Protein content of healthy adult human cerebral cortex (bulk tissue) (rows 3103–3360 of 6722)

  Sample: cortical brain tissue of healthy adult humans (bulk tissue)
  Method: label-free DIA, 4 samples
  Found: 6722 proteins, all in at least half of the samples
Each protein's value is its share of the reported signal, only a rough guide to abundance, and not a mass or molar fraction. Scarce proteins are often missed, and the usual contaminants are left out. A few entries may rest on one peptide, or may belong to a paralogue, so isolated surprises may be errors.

| Symbol | Protein name | Share (ppm) | Detected in |
| --- | --- | --- | --- |
| ITPA | Inosine triphosphate pyrophosphatase | 12 | 4/4 |
| USP47 | Ubiquitin carboxyl-terminal hydrolase 47 | 12 | 4/4 |
| PPP1R8 | Nuclear inhibitor of protein phosphatase 1 | 12 | 4/4 |
| BCAT2 | Branched-chain-amino-acid aminotransferase, mitochondrial | 12 | 4/4 |
| FXR1 | RNA-binding protein FXR1 | 12 | 4/4 |
| FCSK | L-fucose kinase | 12 | 4/4 |
| EFR3B | Protein EFR3 homolog B | 12 | 4/4 |
| MRPL15 | Large ribosomal subunit protein uL15m | 12 | 4/4 |
| STAU1 | Double-stranded RNA-binding protein Staufen homolog 1 | 12 | 4/4 |
| RPL36AL | Ribosomal protein eL42-like | 12 | 4/4 |
| C1QL3 | Complement C1q-like protein 3 | 12 | 4/4 |
| CHMP4B | Charged multivesicular body protein 4b | 12 | 4/4 |
| GALM | Galactose mutarotase | 12 | 4/4 |
| MAPK9 | Mitogen-activated protein kinase 9 | 12 | 4/4 |
| CPD | Carboxypeptidase D | 12 | 4/4 |
| AASS | Alpha-aminoadipic semialdehyde synthase, mitochondrial | 12 | 4/4 |
| SPOCK2 | Testican-2 | 12 | 4/4 |
| EFNB2 | Ephrin-B2 | 12 | 4/4 |
| ABCA2 | ATP-binding cassette sub-family A member 2 | 12 | 4/4 |
| RUNDC3A | RUN domain-containing protein 3A | 12 | 4/4 |
| TUFM | Elongation factor Tu, mitochondrial | 12 | 4/4 |
| WDR82 | WD repeat-containing protein 82 | 12 | 4/4 |
| COPG2 | Coatomer subunit gamma-2 | 12 | 4/4 |
| DHCR7 | 7-dehydrocholesterol reductase | 12 | 4/4 |
| IGHV3-7 | Immunoglobulin heavy variable 3-7 | 12 | 4/4 |
| VTN | Vitronectin | 12 | 4/4 |
| NUP62 | Nuclear pore glycoprotein p62 | 12 | 4/4 |
| ITPKA | Inositol-trisphosphate 3-kinase A | 12 | 4/4 |
| COL12A1 | Collagen alpha-1(XII) chain | 12 | 3/4 |
| DHRS11 | Dehydrogenase/reductase SDR family member 11 | 12 | 4/4 |
| THOC3 | THO complex subunit 3 | 12 | 4/4 |
| SLC16A7 | Monocarboxylate transporter 2 | 12 | 4/4 |
| ATG5 | Autophagy protein 5 | 12 | 4/4 |
| LSM7 | U6 snRNA-associated Sm-like protein LSm7 | 12 | 4/4 |
| INPP5A | Inositol polyphosphate-5-phosphatase A | 12 | 4/4 |
| EIF3M | Eukaryotic translation initiation factor 3 subunit M | 12 | 4/4 |
| CACNA1A | Voltage-dependent P/Q-type calcium channel subunit alpha-1A | 12 | 4/4 |
| DNAJC30 | DnaJ homolog subfamily C member 30, mitochondrial | 12 | 4/4 |
| GPT | Alanine aminotransferase 1 | 12 | 4/4 |
| CA11 | Carbonic anhydrase-related protein 11 | 12 | 4/4 |
| NDUFAF3 | NADH dehydrogenase [ubiquinone] 1 alpha subcomplex assembly factor 3 | 12 | 4/4 |
| GNPAT | Dihydroxyacetone phosphate acyltransferase | 12 | 4/4 |
| CA8 | Carbonic anhydrase-related protein | 12 | 4/4 |
| LPCAT1 | Lysophosphatidylcholine acyltransferase 1 | 12 | 4/4 |
| GAK | Cyclin-G-associated kinase | 12 | 4/4 |
| MTA2 | Metastasis-associated protein MTA2 | 12 | 4/4 |
| CFB | Complement factor B | 12 | 4/4 |
| PHYHD1 | Phytanoyl-CoA dioxygenase domain-containing protein 1 | 12 | 4/4 |
| COX7B | Cytochrome c oxidase subunit 7B, mitochondrial | 12 | 4/4 |
| G3BP1 | Ras GTPase-activating protein-binding protein 1 | 12 | 4/4 |
| SGCD | Delta-sarcoglycan | 12 | 4/4 |
| BGN | Biglycan | 12 | 4/4 |
| S100B | Protein S100-B | 12 | 4/4 |
| TRAPPC12 | Trafficking protein particle complex subunit 12 | 12 | 4/4 |
| NTNG2 | Netrin-G2 | 12 | 4/4 |
| ALS2 | Alsin | 12 | 4/4 |
| STMN4 | Stathmin-4 | 12 | 3/4 |
| PPP2R5A | Serine/threonine-protein phosphatase 2A 56 kDa regulatory subunit alpha isoform | 12 | 4/4 |
| AP3M1 | AP-3 complex subunit mu-1 | 12 | 4/4 |
| RNF7 | RING-box protein 2 | 12 | 4/4 |
| CMTM4 | CKLF-like MARVEL transmembrane domain-containing protein 4 | 12 | 4/4 |
| SLC25A18 | Mitochondrial glutamate carrier 2 | 12 | 4/4 |
| PICK1 | PRKCA-binding protein | 12 | 4/4 |
| LYN | Tyrosine-protein kinase Lyn | 12 | 4/4 |
| LARP1 | La-related protein 1 | 12 | 4/4 |
| KCNA6 | Potassium voltage-gated channel subfamily A member 6 | 12 | 4/4 |
| CCZ1B/CCZ1 | Vacuolar fusion protein CCZ1 homolog B | 12 | 4/4 |
| ATP5ME | ATP synthase F(0) complex subunit e, mitochondrial | 12 | 3/4 |
| GLB1 | Beta-galactosidase | 12 | 4/4 |
| DDHD1 | Phospholipase DDHD1 | 12 | 4/4 |
| NLN | Neurolysin, mitochondrial | 12 | 4/4 |
| SLC25A27 | Mitochondrial uncoupling protein 4 | 12 | 4/4 |
| EGFR | Epidermal growth factor receptor | 12 | 4/4 |
| ADAM9 | Disintegrin and metalloproteinase domain-containing protein 9 | 12 | 4/4 |
| HCLS1 | Hematopoietic lineage cell-specific protein | 12 | 4/4 |
| TIMM17B | Mitochondrial import inner membrane translocase subunit Tim17-B | 12 | 4/4 |
| GRM5 | Metabotropic glutamate receptor 5 | 12 | 4/4 |
| RRAGC | Ras-related GTP-binding protein C | 12 | 4/4 |
| IGKV4-1 | Immunoglobulin kappa variable 4-1 | 12 | 4/4 |
| SF3A3 | Splicing factor 3A subunit 3 | 12 | 4/4 |
| PHF6 | PHD finger protein 6 | 12 | 2/4 |
| PLRG1 | Pleiotropic regulator 1 | 12 | 4/4 |
| IPO9 | Importin-9 | 12 | 4/4 |
| INPP5K | Inositol polyphosphate 5-phosphatase K | 11 | 4/4 |
| GPCPD1 | Glycerophosphocholine phosphodiesterase GPCPD1 | 11 | 4/4 |
| KIAA1549 | UPF0606 protein KIAA1549 | 11 | 4/4 |
| SMAP2 | Stromal membrane-associated protein 2 | 11 | 4/4 |
| DHRS7B | Dehydrogenase/reductase SDR family member 7B | 11 | 4/4 |
| PTN | Pleiotrophin | 11 | 4/4 |
| PGGT1B | Geranylgeranyl transferase type-1 subunit beta | 11 | 4/4 |
| COA7 | Cytochrome c oxidase assembly factor 7 | 11 | 4/4 |
| CASKIN1 | Caskin-1 | 11 | 4/4 |
| CDC5L | Cell division cycle 5-like protein | 11 | 4/4 |
| GYS1 | Glycogen [starch] synthase, muscle | 11 | 4/4 |
| ARHGAP35 | Rho GTPase-activating protein 35 | 11 | 4/4 |
| ELAPOR2 | Endosome/lysosome-associated apoptosis and autophagy regulator family member 2 | 11 | 4/4 |
| TNS1 | Tensin-1 | 11 | 4/4 |
| SH3PXD2B | SH3 and PX domain-containing protein 2B | 11 | 4/4 |
| DGKE | Diacylglycerol kinase epsilon | 11 | 4/4 |
| TAGLN | Transgelin | 11 | 4/4 |
| PCSK1 | Neuroendocrine convertase 1 | 11 | 4/4 |
| PIP4P1 | Type 1 phosphatidylinositol 4,5-bisphosphate 4-phosphatase | 11 | 4/4 |
| CRIP1 | Cysteine-rich protein 1 | 11 | 4/4 |
| CLCC1 | Chloride channel CLIC-like protein 1 | 11 | 4/4 |
| SLC7A1 | High affinity cationic amino acid transporter 1 | 11 | 4/4 |
| ADHFE1 | Hydroxyacid-oxoacid transhydrogenase, mitochondrial | 11 | 4/4 |
| BACE1 | Beta-secretase 1 | 11 | 4/4 |
| SYT5 | Synaptotagmin-5 | 11 | 4/4 |
| ITIH4 | Inter-alpha-trypsin inhibitor heavy chain H4 | 11 | 4/4 |
| PCBP3 | Poly(rC)-binding protein 3 | 11 | 4/4 |
| FGFR3 | Fibroblast growth factor receptor 3 | 11 | 4/4 |
| GAMT | Guanidinoacetate N-methyltransferase | 11 | 4/4 |
| NMT2 | Glycylpeptide N-tetradecanoyltransferase 2 | 11 | 4/4 |
| SPECC1 | Cytospin-B | 11 | 4/4 |
| AIFM3 | Apoptosis-inducing factor 3 | 11 | 4/4 |
| MCEE | Methylmalonyl-CoA epimerase, mitochondrial | 11 | 4/4 |
| RCSD1 | CapZ-interacting protein | 11 | 4/4 |
| TMEM178B | Transmembrane protein 178B | 11 | 4/4 |
| KCTD8 | BTB/POZ domain-containing protein KCTD8 | 11 | 4/4 |
| THYN1 | Thymocyte nuclear protein 1 | 11 | 4/4 |
| ARL15 | ADP-ribosylation factor-like protein 15 | 11 | 4/4 |
| FKBP5 | Peptidyl-prolyl cis-trans isomerase FKBP5 | 11 | 4/4 |
| TRAPPC9 | Trafficking protein particle complex subunit 9 | 11 | 4/4 |
| HID1 | Protein HID1 | 11 | 4/4 |
| LPCAT4 | Lysophospholipid acyltransferase LPCAT4 | 11 | 4/4 |
| PRPF31 | U4/U6 small nuclear ribonucleoprotein Prp31 | 11 | 4/4 |
| GPC5 | Glypican-5 | 11 | 4/4 |
| UNC13B | Protein unc-13 homolog B | 11 | 3/4 |
| ZRANB2 | Zinc finger Ran-binding domain-containing protein 2 | 11 | 4/4 |
| CHN1 | N-chimaerin | 11 | 4/4 |
| TOR1A | Torsin-1A | 11 | 4/4 |
| IFNGR1 | Interferon gamma receptor 1 | 11 | 4/4 |
| MEST | Mesoderm-specific transcript homolog protein | 11 | 3/4 |
| PVR | Poliovirus receptor | 11 | 4/4 |
| PLCXD3 | PI-PLC X domain-containing protein 3 | 11 | 4/4 |
| SERPINB9 | Serpin B9 | 11 | 4/4 |
| KLC4 | Kinesin light chain 4 | 11 | 4/4 |
| APOL2 | Apolipoprotein L2 | 11 | 4/4 |
| CDH11 | Cadherin-11 | 11 | 4/4 |
| DIP2A | Disco-interacting protein 2 homolog A | 11 | 4/4 |
| NUP35 | Nucleoporin NUP35 | 11 | 4/4 |
| NCCRP1 | F-box only protein 50 | 11 | 3/4 |
| TMEM222 | Transmembrane protein 222 | 11 | 4/4 |
| ITGB5 | Integrin beta-5 | 11 | 4/4 |
| SERPINA12 | Serpin A12 | 11 | 3/4 |
| IGSF11 | Immunoglobulin superfamily member 11 | 11 | 4/4 |
| LMAN2L | VIP36-like protein | 11 | 4/4 |
| PPP1R14C | Protein phosphatase 1 regulatory subunit 14C | 11 | 4/4 |
| CHGB | Secretogranin-1 | 11 | 4/4 |
| TNPO2 | Transportin-2 | 11 | 4/4 |
| PRPS2 | Ribose-phosphate pyrophosphokinase 2 | 11 | 4/4 |
| LPGAT1 | Acyl-CoA:lysophosphatidylglycerol acyltransferase 1 | 11 | 3/4 |
| NUP153 | Nuclear pore complex protein Nup153 | 11 | 4/4 |
| ATAD3B | ATPase family AAA domain-containing protein 3B | 11 | 3/4 |
| NUDT9 | ADP-ribose pyrophosphatase, mitochondrial | 11 | 4/4 |
| GRID1 | Glutamate receptor ionotropic, delta-1 | 11 | 4/4 |
| SCYL2 | SCY1-like protein 2 | 11 | 4/4 |
| ENTPD2 | Ectonucleoside triphosphate diphosphohydrolase 2 | 11 | 4/4 |
| VPS18 | Vacuolar protein sorting-associated protein 18 homolog | 11 | 4/4 |
| GPR107 | Protein GPR107 | 11 | 4/4 |
| WSB2 | WD repeat and SOCS box-containing protein 2 | 11 | 4/4 |
| MAGT1 | Dolichyl-diphosphooligosaccharide--protein glycosyltransferase subunit MAGT1 | 11 | 4/4 |
| TYRO3 | Tyrosine-protein kinase receptor TYRO3 | 11 | 4/4 |
| SPTLC1 | Serine palmitoyltransferase 1 | 11 | 4/4 |
| PLXNC1 | Plexin-C1 | 11 | 4/4 |
| CDC42EP4 | Cdc42 effector protein 4 | 11 | 4/4 |
| KIF5A | Kinesin heavy chain isoform 5A | 11 | 4/4 |
| RPS27L | Ribosomal protein eS27-like | 11 | 4/4 |
| TRPV2 | Transient receptor potential cation channel subfamily V member 2 | 11 | 4/4 |
| RMC1 | Regulator of MON1-CCZ1 complex | 11 | 4/4 |
| AKT1S1 | Proline-rich AKT1 substrate 1 | 11 | 4/4 |
| C8orf82 | UPF0598 protein C8orf82 | 11 | 4/4 |
| CRELD1 | Protein disulfide isomerase CRELD1 | 11 | 4/4 |
| TDRKH | Tudor and KH domain-containing protein | 11 | 4/4 |
| NCBP1 | Nuclear cap-binding protein subunit 1 | 11 | 4/4 |
| CD53 | Leukocyte surface antigen CD53 | 11 | 4/4 |
| ATP2C1 | Calcium-transporting ATPase type 2C member 1 | 11 | 4/4 |
| FAM241B | Protein FAM241B | 11 | 4/4 |
| CACNB3 | Voltage-dependent L-type calcium channel subunit beta-3 | 11 | 4/4 |
| AP1S1 | AP-1 complex subunit sigma-1A | 11 | 4/4 |
| MRPL3 | Large ribosomal subunit protein uL3m | 11 | 4/4 |
| PDZD8 | PDZ domain-containing protein 8 | 11 | 4/4 |
| FAM171A2 | Protein FAM171A2 | 11 | 4/4 |
| MEMO1 | Protein MEMO1 | 11 | 4/4 |
| NDUFB4 | NADH dehydrogenase [ubiquinone] 1 beta subcomplex subunit 4 | 11 | 4/4 |
| UAP1 | UDP-N-acetylhexosamine pyrophosphorylase | 11 | 4/4 |
| DCUN1D1 | DCN1-like protein 1 | 11 | 4/4 |
| ADGRG1 | Adhesion G-protein coupled receptor G1 | 11 | 4/4 |
| MTMR9 | Myotubularin-related protein 9 | 11 | 4/4 |
| CD2BP2 | CD2 antigen cytoplasmic tail-binding protein 2 | 11 | 4/4 |
| PCK2 | Phosphoenolpyruvate carboxykinase [GTP], mitochondrial | 11 | 4/4 |
| SELPLG | P-selectin glycoprotein ligand 1 | 11 | 4/4 |
| C1QC | Complement C1q subcomponent subunit C | 11 | 4/4 |
| BECN1 | Beclin-1 | 11 | 4/4 |
| SLC12A7 | Solute carrier family 12 member 7 | 11 | 3/4 |
| NEMF | Ribosome quality control complex subunit NEMF | 11 | 4/4 |
| TMEM121B | Transmembrane protein 121B | 11 | 4/4 |
| IL6ST | Interleukin-6 receptor subunit beta | 11 | 4/4 |
| GSTT1 | Glutathione S-transferase theta-1 | 11 | 3/4 |
| TMEM123 | Porimin | 11 | 4/4 |
| NLRX1 | NLR family member X1 | 11 | 4/4 |
| ARHGAP17 | Rho GTPase-activating protein 17 | 11 | 4/4 |
| AMT | Aminomethyltransferase, mitochondrial | 11 | 4/4 |
| HSD17B11 | Estradiol 17-beta-dehydrogenase 11 | 11 | 4/4 |
| RPE | Ribulose-phosphate 3-epimerase | 11 | 4/4 |
| EIF2S1 | Eukaryotic translation initiation factor 2 subunit 1 | 11 | 4/4 |
| NOS1 | Nitric oxide synthase 1 | 11 | 4/4 |
| HECTD1 | E3 ubiquitin-protein ligase HECTD1 | 11 | 4/4 |
| PRMT8 | Protein arginine N-methyltransferase 8 | 11 | 4/4 |
| CDH10 | Cadherin-10 | 11 | 4/4 |
| CNNM2 | Metal transporter CNNM2 | 11 | 4/4 |
| ASL | Argininosuccinate lyase | 11 | 4/4 |
| AK4 | Adenylate kinase 4, mitochondrial | 11 | 4/4 |
| RRBP1 | Ribosome-binding protein 1 | 11 | 4/4 |
| SIRT3 | NAD-dependent protein deacetylase sirtuin-3, mitochondrial | 11 | 4/4 |
| TP53I3 | Quinone oxidoreductase PIG3 | 11 | 4/4 |
| AGA | N(4)-(beta-N-acetylglucosaminyl)-L-asparaginase | 11 | 4/4 |
| B3GLCT | Beta-1,3-glucosyltransferase | 11 | 4/4 |
| ALDH18A1 | Delta-1-pyrroline-5-carboxylate synthase | 11 | 4/4 |
| PAPSS1 | Bifunctional 3'-phosphoadenosine 5'-phosphosulfate synthase 1 | 11 | 4/4 |
| RPS6KA1 | Ribosomal protein S6 kinase alpha-1 | 11 | 4/4 |
| CAMSAP3 | Calmodulin-regulated spectrin-associated protein 3 | 10 | 4/4 |
| PYM1 | Partner of Y14 and mago | 10 | 4/4 |
| PGAM2 | Phosphoglycerate mutase 2 | 10 | 4/4 |
| TRNT1 | CCA tRNA nucleotidyltransferase 1, mitochondrial | 10 | 4/4 |
| RAP2C | Ras-related protein Rap-2c | 10 | 4/4 |
| ATP8A2 | Phospholipid-transporting ATPase IB | 10 | 4/4 |
| PHAF1 | Phagosome assembly factor 1 | 10 | 4/4 |
| UBTF | Nucleolar transcription factor 1 | 10 | 4/4 |
| KCNH1 | Voltage-gated delayed rectifier potassium channel KCNH1 | 10 | 4/4 |
| CTH | Cystathionine gamma-lyase | 10 | 4/4 |
| MRPL22 | Large ribosomal subunit protein uL22m | 10 | 4/4 |
| ZPR1 | Zinc finger protein ZPR1 | 10 | 4/4 |
| ESAM | Endothelial cell-selective adhesion molecule | 10 | 4/4 |
| HTATSF1 | 17S U2 SnRNP complex component HTATSF1 | 10 | 4/4 |
| PCSK2 | Neuroendocrine convertase 2 | 10 | 4/4 |
| SLC2A5 | Solute carrier family 2, facilitated glucose transporter member 5 | 10 | 4/4 |
| IGSF9B | Protein turtle homolog B | 10 | 4/4 |
| MRPS11 | Small ribosomal subunit protein uS11m | 10 | 4/4 |
| MINDY3 | Ubiquitin carboxyl-terminal hydrolase MINDY-3 | 10 | 4/4 |
| ADSS1 | Adenylosuccinate synthetase isozyme 1 | 10 | 4/4 |
| ZFPL1 | Zinc finger protein-like 1 | 10 | 4/4 |
| SPARC | SPARC | 10 | 4/4 |
| MRRF | Ribosome-recycling factor, mitochondrial | 10 | 4/4 |
| PSMD13 | 26S proteasome non-ATPase regulatory subunit 13 | 10 | 4/4 |
| SLC25A40 | Mitochondrial glutathione transporter SLC25A40 | 10 | 4/4 |
| RNF17 | RING finger protein 17 | 10 | 4/4 |
| AGAP1 | Arf-GAP with GTPase, ANK repeat and PH domain-containing protein 1 | 10 | 4/4 |
| RPS6KA3 | Ribosomal protein S6 kinase alpha-3 | 10 | 4/4 |
| MRPL39 | Large ribosomal subunit protein mL39 | 10 | 4/4 |
| SMARCA2 | SWI/SNF-related matrix-associated actin-dependent regulator of chromatin subfamily A member 2 | 10 | 4/4 |
| NECAB2 | N-terminal EF-hand calcium-binding protein 2 | 10 | 4/4 |
| GABRG2 | Gamma-aminobutyric acid receptor subunit gamma-2 | 10 | 4/4 |
| FLOT2 | Flotillin-2 | 10 | 4/4 |
| PIGK | GPI-anchor transamidase | 10 | 4/4 |
| SWAP70 | Switch-associated protein 70 | 10 | 4/4 |
| LRATD2 | Protein LRATD2 | 10 | 4/4 |
| GLRX3 | Glutaredoxin-3 | 10 | 4/4 |